Title: SEC23IP SEC23 interacting protein, Chlorocebus sabaeus [A0A0D9QXE9]

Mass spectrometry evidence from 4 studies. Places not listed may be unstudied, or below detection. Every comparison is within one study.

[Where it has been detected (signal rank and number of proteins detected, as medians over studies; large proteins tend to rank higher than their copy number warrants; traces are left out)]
Vero E6 cells [no. 420 of 5100 (2 studies, 160 to 690)]
Vero E6 cells (Chlorocebus sabaeus with Severe acute respiratory syndrome coronavirus 2) [no. 550 of 4400 (3 studies, 150 to 1100)]
COS-7 cells [no. 1400 of 7900 (1 study)]